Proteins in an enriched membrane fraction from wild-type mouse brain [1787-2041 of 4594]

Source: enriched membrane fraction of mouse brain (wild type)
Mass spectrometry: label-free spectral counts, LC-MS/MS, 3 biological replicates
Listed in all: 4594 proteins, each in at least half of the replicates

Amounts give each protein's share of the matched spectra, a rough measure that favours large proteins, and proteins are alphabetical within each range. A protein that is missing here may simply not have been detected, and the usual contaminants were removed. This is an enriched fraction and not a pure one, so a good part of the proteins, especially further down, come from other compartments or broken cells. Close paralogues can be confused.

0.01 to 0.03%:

| gene name | protein id | known location |
| --- | --- | --- |
| Abcg2 | Q7TMS5 | cell membrane and apical cell membrane |
| Abhd3 | Q91ZH7 | membrane |
| Abtb3 | Q6GQW0 | membrane |
| Acad8 | Q9D7B6 | mitochondrion |
| Acot2 | Q9QYR9 | mitochondrion |
| Adcyap1r1 | P32215 | cell membrane |
| Adpgk | Q8VDL4 | secreted |
| Agpat1 | O35083 | endoplasmic reticulum |
| Aldh4a1 | Q8CHT0 | mitochondrion |
| Ampd3 | O08739 |  |
| Anxa2 | P07356 | secreted and extracellular space |
| Appl2 | Q8K3G9 | early endosome membrane and nucleus |
| Araf | P04627 |  |
| ARF6 | P62330 | cytoplasm and cytosol |
| Arfgef3 | Q3UGY8 | cytoplasmic vesicle and secretory vesicle |
| Arhgef10 | Q8C033 |  |
| Arl6ip1 | Q9JKW0 | endomembrane system and endoplasmic reticulum |
| Atcay | Q8BHE3 | cell projection and axon |
| Atp6ap2 | Q9CYN9 | endoplasmic reticulum and lysosome |
| Atxn10 | P28658 | cytoplasm and perinuclear region |
| B3gat3 | P58158 | Golgi |
| Bcat1 | P24288 | cytoplasm |
| Bpnt2 | Q80V26 | Golgi |
| Brinp2 | Q6DFY8 | secreted |
| Ca10 | P61215 |  |
| Cab39 | Q06138 | cytoplasm |
| Calb1 | P12658 |  |
| Calcoco1 | Q8CGU1 | cytoplasm and nucleus |
| Camk4 | P08414 | cytoplasm and nucleus |
| Camlg | P49070 | endoplasmic reticulum |
| Capns1 | O88456 | cytoplasm and cell membrane |
| Cds1 | P98191 | endoplasmic reticulum |
| Cers1 | P27545 | endoplasmic reticulum |
| Clcn2 | P35525 | cell membrane and basolateral cell membrane |
| Clec2l | P0C7M9 | membrane |
| Clip3 | B9EHT4 | cell membrane and cytoplasm |
| Cmip | Q9D486 | nucleus and cytoplasm |
| Cpne1 | Q8C166 | nucleus and cytoplasm |
| Cryz | P47199 | cytoplasm |
| CSNK2B | P67870 | nucleus |
| Cyb5a | P00173 | endoplasmic reticulum and microsome membrane |
| Dcakd | Q6AY55 |  |
| Dcc | P70211 | membrane |
| Dctn3 | Q9Z0Y1 | cytoplasm and cytoskeleton |
| Ddx5 | Q61656 | nucleus and nucleolus |
| Dhrs13 | Q5SS80 | secreted |
| Diaph1 | F1M775 | cell membrane and cell projection |
| Disp2 | Q8CIP5 | membrane |
| Dnaja4 | Q9JMC3 | membrane |
| Dnajb1 | Q9QYJ3 | cytoplasm and nucleus |
| Dnajb2 | Q9QYI5 | cytoplasm and nucleus |
| Dnajc10 | Q9DC23 | endoplasmic reticulum |
| Dnpep | Q9Z2W0 | cytoplasm |
| Dpm1 | O70152 | endoplasmic reticulum |
| Echdc1 | Q9D9V3 | cytoplasm and cytosol |
| Eef1d | P57776 | nucleus |
| Efnb1 | P52795 | cell membrane and membrane raft |
| Eif2s1 | P68101 | cytoplasm and stress granule |
| Eif3b | Q8JZQ9 | cytoplasm and stress granule |
| Eif3c | B5DFC8 | cytoplasm |
| EIF4H | Q15056 | cytoplasm and perinuclear region |
| Emb | P21995 | cell membrane and synapse |
| Emc3 | Q5U2V8 | endoplasmic reticulum |
| Enah | Q03173 | cytoplasm and cytoskeleton |
| Epdr1 | Q99M71 | lysosome and secreted |
| Epha5 | Q60629 | cell membrane and cell projection |
| Ergic1 | Q9DC16 | endoplasmic reticulum and Golgi |
| Evl | P70429 | cytoplasm and cytoskeleton |
| Exoc8 | Q6PGF7 | cytoplasm and perinuclear region |
| Fads2 | Q9Z0R9 | endoplasmic reticulum |
| Fbxo2 | Q80UW2 | cytoplasm and microsome membrane |
| Fhl1 | P97447 | cytoplasm and nucleus |
| Fibp | Q9JI19 | nucleus and endomembrane system |
| FKBP2 | P26885 | endoplasmic reticulum |
| Fkbp3 | Q62446 | nucleus |
| Flna | Q8BTM8 | cytoplasm and cell cortex |
| Fnbp1 | Q80TY0 | cytoplasm and cytoskeleton |
| Fxr1 | Q5XI81 | cytoplasm and cytoplasmic ribonucleoprotein granule |
| Fxyd6 | Q91XV6 | cell membrane |
| GABARAPL2 | P60520 | cytoplasmic vesicle and autophagosome |
| Gabra3 | P26049 | postsynaptic cell membrane and cell membrane |
| Gabrd | P18506 | cell membrane |
| Galnt16 | Q9JJ61 | Golgi |
| Gcdh | Q60759 | mitochondrion |
| Gde1 | Q9JL56 | cell membrane and cytoplasmic vesicle membrane |
| Gfra2 | O08842 | cell membrane |
| Gh1 | P01244 | secreted |
| Gjc3 | Q921C1 | cell membrane and cell junction |
| Glo1 | Q9CPU0 |  |
| GNG2 | P59768 | cell membrane |
| Gosr1 | O88630 | Golgi |
| Gpaa1 | Q9WTK3 | endoplasmic reticulum |
| Gpr162 | Q3UN16 | cell membrane |
| Gprasp1 | Q5U4C1 | cytoplasm |
| GRB2 | P62993 | nucleus and cytoplasm |
| Grhpr | Q91Z53 |  |
| Gripap1 | Q8VD04 | early endosome membrane and recycling endosome membrane |
| Grpel1 | Q99LP6 | mitochondrion |
| Gstz1 | Q9WVL0 | cytoplasm |
| Hagh | Q99KB8 | mitochondrion and cytoplasm |
| Hapln2 | Q9ESM3 | secreted and extracellular space |
| Hecw1 | Q8K4P8 | cytoplasm |
| HNRNPA3 | P51991 | nucleus |
| Itgb2 | P11835 | cell membrane and membrane raft |
| Itm2b | O89051 | Golgi and cell membrane |
| Itm2c | Q91VK4 | lysosome and cell membrane |
| Jakmip3 | Q5DTN8 | Golgi |
| Kcna4 | P15385 | cell membrane and cell projection |
| Kcnh7 | Q9ER47 | cell membrane |
| Kcnq2 | Q9Z351 | cell membrane |
| Kctd8 | Q50H33 | presynaptic cell membrane and postsynaptic cell membrane |
| L2hgdh | Q91YP0 | mitochondrion |
| Lars2 | Q8VDC0 | mitochondrion |
| Lman2 | Q9DBH5 | Golgi |
| Lpcat4 | Q6NVG1 | endoplasmic reticulum |
| Lrrc8d | Q8BGR2 | cell membrane and endoplasmic reticulum |
| Lrrtm1 | Q8K377 | cell membrane and postsynaptic cell membrane |
| Lrrtm3 | Q8BZ81 | cell membrane and postsynaptic cell membrane |
| Lyn | P25911 | cell membrane and nucleus |
| M6pr | P24668 | lysosome |
| Mark3 | Q03141 | cell membrane and cell projection |
| Mast1 | Q9R1L5 | cell membrane and cytoplasm |
| Mcam | Q8R2Y2 | membrane |
| Mcat | Q8R3F5 | mitochondrion |
| Mertk | Q60805 | cell membrane |
| Mia2 | Q91ZV0 | endoplasmic reticulum |
| Miga2 | Q8BK03 | mitochondrion |
| Mlec | Q6ZQI3 | endoplasmic reticulum |
| Mlf2 | Q99KX1 | cytoplasm and nucleus |
| Mob4 | Q6PEB6 | cytoplasm and perinuclear region |
| Mrpl12 | Q9DB15 | mitochondrion |
| Mrtfb | P59759 | nucleus |
| Nap1l1 | P28656 | nucleus and cytoplasm |
| Nap1l4 | Q78ZA7 | nucleus and cytoplasm |
| Naxe | Q8K4Z3 | mitochondrion and secreted |
| NCALD | P61601 |  |
| Nckipsd | Q9ESJ4 | nucleus |
| Ncl | P09405 | nucleus and nucleolus |
| Ndufa2 | Q9CQ75 | mitochondrion |
| Ndufa4 | Q62425 | mitochondrion |
| Ndufa6 | Q9CQZ5 | mitochondrion |
| Ndufb4 | Q9CQC7 | mitochondrion |
| Ndufs4 | Q9CXZ1 | mitochondrion |
| Nedd4l | Q8CFI0 | cytoplasm and Golgi |
| Nmt1 | O70310 | cytoplasm and cytosol |
| Nrp1 | P97333 | mitochondrion and cell membrane |
| Nsdhl | Q9R1J0 | endoplasmic reticulum and lipid droplet |
| Nsfl1c | O35987 | nucleus and Golgi |
| Nt5c3a | Q9D020 | cytoplasm |
| Ola1 | Q9CZ30 | cytoplasm and nucleus |
| Opalin | Q7M750 | cell membrane |
| Osbpl10 | S4R1M9 | cytoplasm and cytoskeleton |
| Pak5 | Q8C015 | mitochondrion and cytoplasm |
| Pcbp1 | P60335 | nucleus and cytoplasm |
| Pea15 | Q62048 | cytoplasm |
| Pfn1 | P62962 | cytoplasm and cytoskeleton |
| Pgbd5 | D3YZI9 | nucleus |
| Phyhipl | Q8BGT8 |  |
| Pigk | Q9CXY9 | endoplasmic reticulum |
| PIP4K2B | P78356 | endoplasmic reticulum and cell membrane |
| Pip4k2c | Q91XU3 | endoplasmic reticulum and cytoplasm |
| Plaa | P27612 | nucleus and cytoplasm |
| Pnpla6 | Q3TRM4 | endoplasmic reticulum |
| Pnpla8 | Q8K1N1 | endoplasmic reticulum and mitochondrion |
| Pnpt1 | Q8K1R3 | cytoplasm and mitochondrion |
| PPP1CB | P62140 | cytoplasm and nucleus |
| Ppp2r5a | Q6PD03 | cytoplasm and nucleus |
| Prdx4 | O08807 | cytoplasm and endoplasmic reticulum |
| Preb | Q9WUQ2 | endoplasmic reticulum and nucleus |
| Prep | Q9QUR6 | cytoplasm |
| Prom1 | O54990 | apical cell membrane and cell projection |
| Psma3 | O70435 | cytoplasm and nucleus |
| PSMA6 | P60900 | cytoplasm and nucleus |
| Psmb3 | Q9R1P1 | cytoplasm and nucleus |
| PSMC1 | P62191 | cytoplasm and nucleus |
| PSMC6 | P62333 | cytoplasm and nucleus |
| PSMD14 | O00487 |  |
| Psmd5 | Q8BJY1 |  |
| Ptpn1 | P35821 | endoplasmic reticulum |
| Pycr2 | Q6AY23 | cytoplasm and mitochondrion |
| Pycr3 | Q9DCC4 | cytoplasm |
| Rab22a | P35285 | endosome membrane and cell membrane |
| Rab33a | P97950 | cell membrane |
| RAB5B | P61020 | cell membrane and early endosome membrane |
| Rab8b | P61028 | cell membrane and cytoplasmic vesicle |
| Rabggta | Q9JHK4 |  |
| Rad23b | P54728 | nucleus and cytoplasm |
| Rdh13 | Q8CEE7 | mitochondrion |
| Rell2 | Q8BRJ3 | cell membrane |
| Rgs20 | Q9QZB1 | membrane and nucleus |
| Rnpep | Q8VCT3 | secreted |
| Robo1 | O89026 | cell membrane and cell projection |
| Rpl14 | Q9CR57 | cytoplasm |
| RPL22 | P35268 | cytoplasm |
| RPL23A | P62750 | cytoplasm and nucleus |
| RPL24 | P83731 | cytoplasm |
| RPL26 | P61254 | cytoplasm |
| Rpl27a | P14115 | cytoplasm |
| Rpl9 | P51410 | cytoplasm |
| RPS13 | P62277 | cytoplasm and nucleus |
| RPS15A | P62244 | cytoplasm and nucleus |
| Rps16 | P14131 | cytoplasm and nucleus |
| RPS7 | P62081 | cytoplasm and cytoskeleton |
| Rps9 | P29314 | cytoplasm and nucleus |
| Ruvbl2 | Q9WTM5 | nucleus and nucleoplasm |
| Sbds | P70122 | cytoplasm and nucleus |
| Scg2 | Q03517 | secreted |
| Scrib | Q80U72 | cell membrane and cell junction |
| Serpine2 | Q07235 | secreted and extracellular space |
| Sez6l | Q6P1D5 | cell membrane and endoplasmic reticulum |
| Slc14a1 | Q8VHL0 | cell membrane and basolateral cell membrane |
| Slc1a1 | P51906 | cell membrane and apical cell membrane |
| Slc22a17 | Q9D9E0 | cell membrane and vacuole |
| Slc38a1 | Q8K2P7 | cell membrane |
| Slc9a7 | Q8BLV3 | Golgi and recycling endosome membrane |
| Slitrk1 | Q810C1 | membrane and secreted |
| Sphkap | Q6NSW3 | cytoplasm |
| SRPRA | P08240 | endoplasmic reticulum |
| Stim2 | P83093 | endoplasmic reticulum |
| Stmn3 | O70166 | Golgi and cell projection |
| Strap | Q5XIG8 | cytoplasm and nucleus |
| STRIP1 | Q5VSL9 | cytoplasm |
| Supv3l1 | Q80YD1 | nucleus and mitochondrion |
| SURF4 | O15260 | endoplasmic reticulum and Golgi |
| Svop | Q8BFT9 | cytoplasmic vesicle and secretory vesicle |
| Syngr1 | O55100 | cytoplasmic vesicle and secretory vesicle |
| Synj2bp | Q9D6K5 | mitochondrion and cytoplasm |
| Synpr | Q8BGN8 | cytoplasmic vesicle and secretory vesicle |
| Tars3 | Q8BLY2 | cytoplasm and nucleus |
| Tdrkh | Q80VL1 | cytoplasm and mitochondrion |
| Tesc | Q9JKL5 | nucleus and cytoplasm |
| Timm29 | Q8BGX2 | mitochondrion |
| Tm9sf3 | Q9ET30 | membrane |
| Tmcc2 | Q80W04 | endoplasmic reticulum |
| TMED4 | Q7Z7H5 | endoplasmic reticulum |
| Tmem163 | Q8C996 | cytoplasmic vesicle and secretory vesicle |
| Tmem43 | Q9DBS1 | endoplasmic reticulum and nucleus |
| Tmem94 | Q7TSH8 | endoplasmic reticulum |
| Tnfrsf21 | Q9EPU5 | cell membrane |
| Tnks1bp1 | P58871 | nucleus and cytoplasm |
| Tollip | A2RUW1 | cytoplasm and endosome |
| Tpd52l2 | Q9CYZ2 |  |
| Trim46 | Q7TNM2 | cell projection and axon |
| Tspan2 | Q922J6 | membrane |
| UBE2N | P61088 | nucleus and cytoplasm |
| Uqcc1 | Q9CWU6 | mitochondrion and cytoplasmic vesicle |
| Vldlr | P98156 | membrane and clathrin-coated pit |
| Vps28 | Q9D1C8 | cell membrane and late endosome membrane |
| Vps41 | Q5KU39 | endosome membrane and late endosome membrane |
| Vps53 | Q8CCB4 | Golgi and endosome membrane |
| Vta1 | Q9CR26 | cytoplasm and endosome membrane |
| Wdr47 | Q8CGF6 | cytoplasm and cytoskeleton |
| Wwp1 | Q8BZZ3 | cytoplasm and cell membrane |
| Zc2hc1a | Q8BJH1 |  |
| Zdhhc5 | Q2THW7 | cell membrane |